Title: Bacillus subtilis Global transcriptional regulator Spx (spx) [O31602]

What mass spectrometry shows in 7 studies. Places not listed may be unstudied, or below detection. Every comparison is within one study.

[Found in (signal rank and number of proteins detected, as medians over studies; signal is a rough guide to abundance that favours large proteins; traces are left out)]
- cultured cells: no. 800 of 1700 (4 studies, 610 to 1100)
- pellicle biofilm: no. 1700 of 2500 (1 study)

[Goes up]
- Bacillus subtilis strain 168 (KM0) cells grown in mineral salt medium; 75 g/L surfactin (10 min) vs untreated: 3.9-fold (n=3)
- cytosolic proteins of Bacillus subtilis 168 trp+ grown in Belitsky minimal medium; 1 mM diamide for 1 h vs untreated control: quantified only in diamide (n=3)
- Bacillus subtilis PY79 cells with clean deletion of rsbRA-rsbS and all other stressosome components; 3% ethanol (60 min) vs untreated, in stressosome deletion strain: 8.4-fold (n=3)
- Bacillus subtilis PY79 cells with stop codons in rsbRA and rsbS and deletion of other stressosome components; 3% ethanol (60 min) vs untreated, in rsbRA/rsbS stop-codon strain: 1.9-fold (n=3)
- Bacillus subtilis 168 cells grown in LB; ymcA deletion vs wild type, late exponential phase: 3.9-fold (n=4)
- pellicle biofilm of Bacillus subtilis NCIB 3610; 32 h vs 8 h of biofilm growth: 1.6-fold (n=3)

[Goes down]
- Bacillus subtilis PY79 cells with clean deletion of rsbRA-rsbS and all other stressosome components vs Bacillus subtilis PY79 wild-type cells; stressosome component deletion vs wild type, untreated: 1.9-fold (n=3)
- Bacillus subtilis cultures grown in LB medium at 37 °C; 60 min at 54 °C vs before heat shock, wild type: 3.8-fold (n=3)
- Bacillus subtilis 168 cells grown in LB; transition phase vs late exponential phase, (p)ppGpp0 mutant: 1.5-fold (n=4)